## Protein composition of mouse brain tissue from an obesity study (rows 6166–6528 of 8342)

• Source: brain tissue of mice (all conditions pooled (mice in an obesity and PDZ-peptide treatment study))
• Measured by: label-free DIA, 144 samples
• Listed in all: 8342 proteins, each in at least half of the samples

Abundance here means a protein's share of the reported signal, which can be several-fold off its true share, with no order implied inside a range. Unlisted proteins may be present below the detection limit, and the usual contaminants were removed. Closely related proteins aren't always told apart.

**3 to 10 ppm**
• A830018L16Rik
• Abcb11
• Acot8
• Actmap
• Actr5
• Ada
• Adcy3
• Afap1l2
• Aifm2
• Akap8
• Arc
• Arhgap20
• Atp23
• Atrn
• Axl
• B4galnt1
• Bap1
• Bbs7
• Bccip
• Bcl9
• Bend6
• Bms1
• Bop1
• Brd2
• Brd3
• Brinp3
• Bysl
• C6
• C7
• Cabp1
• Cacna1g
• Cacnb2
• Camk1g
• Cartpt
• Cbln1
• Ccdc28b
• Ccdc50
• Cdh19
• Cdk2ap1
• Celf3
• Cep41
• Chchd2
• Chchd7
• Chd2
• Chd6
• Chdh
• Chrm3
• Cibar1
• Cldn12
• Cog2
• Col15a1
• Col6a3
• Cradd
• Crnkl1
• Crtc2
• Csrp2
• Cstpp1
• Ctcf
• Cyb561d2
• Cyb5r4
• D030056L22Rik
• Dao
• Dcaf6
• Dctpp1
• Dda1
• Ddo
• Ddx47
• Depdc5
• Dhcr24
• Diablo
• Disp2
• Dixdc1
• Dlg5
• Dnajc15
• Dnajc27
• Dock11
• Dohh
• Dop1a
• Dph5
• Dusp14
• Dvl2
• Dync2i2
• Ebna1bp2
• Ece2/Eef1akmt4-Ece2
• Eci3
• Eepd1
• Eif1ad
• Eif1ax
• Eif4e2
• Eif4enif1
• Elac2
• Emilin2
• Epb41l4b
• Epm2a
• Esf1
• Evi5
• F13a1
• Fam107b
• Fam110b
• Fam151b
• Fbln1
• Fbxl4
• Fitm2
• Flrt3
• Fmo1
• Foxj3
• Foxk2
• Fundc1
• Fut9
• Gab2
• Galns
• Galnt17
• Gas2
• Gbp9
• Gcc1
• Gdap2
• Gdpd2
• Gemin2
• Gjc2
• Glra2
• Glra3
• Gmeb1
• Gnpat
• Gnptg
• Golga1
• Gpalpp1
• Gpat4
• Gramd4
• Grp
• Grwd1
• Gtpbp8
• Hcls1
• Hdac10
• Herc2
• Hgsnat
• Hpf1
• Hspa14
• Hycc1
• Ift52
• Ift74
• Ighg1
• Igkv12-41
• Il1rapl1
• Inafm2
• Inhca
• Inmt
• Inpp5e
• Inpp5k
• Isoc2b
• Isy1
• Itch
• Itgb1bp1
• Itgb3
• Ivns1abp
• Jak2
• Jmjd6
• Kank3
• Kbtbd3
• Kcnc4
• Kctd1
• Kdm3b
• Klhl26
• Klhl36
• Lamtor4
• Large1
• Lhfpl4
• Lipa
• Lmbrd2
• Lmcd1
• Lmf1
• Lmo7
• Lpcat1
• Lsp1
• Lzts2
• Man2a2
• Map3k20
• Mapk8ip2
• Mapkapk2
• Matn4
• Mb
• Mcm5
• Mcoln1
• Med30
• Mfap3l
• Mfsd4a
• Mgat2
• Mid1ip1
• Mocs2
• Mon1a
• Mrm3
• Mroh1
• Msh2
• Msi1
• mt-Nd2
• Myl4
• Myo9a
• Ncbp3
• Ncoa1
• Nek3
• Nelfcd
• Nfyc
• Nkiras2
• Nmd3
• Nmnat3
• Noc2l
• Nol9
• Ntan1
• Ntpcr
• Nudt8
• Nup37
• Nup50
• Nxn
• Obscn
• Ovca2
• Papola
• Parg
• Paxbp1
• Pbrm1
• Pbx1
• Pcdhac2
• Pcid2
• Pdcd11
• Pdcd2
• Pde7b
• Pde8a
• Pdzd4
• Pes1
• Pex1
• Pf4
• Pfkfb3
• Pgghg
• Phactr2
• Phactr4
• Phc2
• Phex
• Pkn2
• Pkp2
• Plcd3
• Plcxd2
• Plekhg1
• Plxdc1
• Pml
• Poglut3
• Polb
• Polr3d
• Pon3
• Ppbp
• Ppef1
• Ppp1r18
• Prex2
• Prkci
• Prmt7
• Prpf39
• Prrc2b
• Pter
• Ptn
• Ptpn12
• Pvr
• Pycard
• Q8BGK9 Uncharacterized protein C3orf18 homolog
• Q8R092 Protein C1orf43 homolog
• Qprt
• Qsox1
• Rab26
• Ralgps1
• Ranbp10
• Rbp4
• Rgs3
• Rmdn2
• Rnaset2a/Rnaset2b
• Rnf7
• Rpap1
• Rpe
• Rpf2
• Scaf11
• Scamp2
• Scnm1
• Sdf2
• Sec14l1
• Selenoh
• Selenop
• Serpina3m
• Sgce
• Sgsm3
• Sh3pxd2a
• Sharpin
• Shf
• Shpk
• Shroom3
• Slc16a3
• Slc16a7
• Slc25a21
• Slc25a29
• Slc27a3
• Slc35b2
• Slc35d3
• Slc35e1
• Slc41a3
• Slc4a1ap
• Slc4a2
• Snx13
• Spats2
• Spock3
• Sppl2b
• Spred2
• Srsf12
• Ssbp2
• Ssx2ip
• Stambpl1
• Sun1
• Susd4
• Syf2
• Taf9
• Tbc1d19
• Tbc1d25
• Tcaf1
• Tgfb1i1
• Timm23
• Tlnrd1
• Tmbim1
• Tmem120a
• Tmem165
• Tmem175
• Tmem214
• Tmem243
• Tmem50a
• Tmem68
• Tmprss5
• Tnfaip8
• Trim25
• Trmt2a
• Trmt5
• Ttbk2
• Ttc33
• Tulp4
• Unc119
• Unc5b
• Unkl
• Usp22
• Usp34
• Usp38
• Vcpkmt
• Vps37a
• Vstm2l
• Wdr35
• Wdr41
• Wdr43
• Wdr73
• Wdr81
• Wscd1
• Xrn1
• Ybx3
• Ydjc
• Yod1
• Zbtb5
• Zc3h4
• Zcchc8
• Zdhhc2
• Zfand6
• Zfyve16
• Zfyve26
• Zmym4
• Zmynd8